Human plasma polar metabolites after antibiotic and bowel-purge microbiota depletion compared with baseline, in vegans

Healthy adult vegans kept to their usual diet as outpatients. They took oral vancomycin and neomycin on days 6–8 and a polyethylene glycol bowel purge on day 7 to deplete their gut microbiota. Plasma from day 9 was compared with plasma from the start of the study, using hydrophilic-interaction LC-MS in positive mode.

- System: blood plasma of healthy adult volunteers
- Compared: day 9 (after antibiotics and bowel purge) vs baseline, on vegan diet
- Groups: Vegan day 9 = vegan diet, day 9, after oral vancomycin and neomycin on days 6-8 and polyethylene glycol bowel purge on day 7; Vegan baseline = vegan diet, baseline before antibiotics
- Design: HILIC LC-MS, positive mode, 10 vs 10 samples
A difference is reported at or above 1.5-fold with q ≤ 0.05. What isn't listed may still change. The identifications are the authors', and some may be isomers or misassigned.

Of 146 compounds compared, none was higher and 2 lower in “Vegan day 9” than in “Vegan baseline”.

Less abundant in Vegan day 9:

| compound | factor | replicates agreeing |
| --- | --- | --- |
| Trimethylamine N-oxide | 12× | 10/10 |
| Phenylacetylglutamine | 11× | 10/10 |

Trimethylamine N-oxide and phenylacetylglutamine are host–microbe co-metabolites: gut bacteria make their precursors, trimethylamine and phenylacetate, and the liver converts them. Their loss reflects the depleted microbiota. Because the vegans ate at home, their diets were not controlled.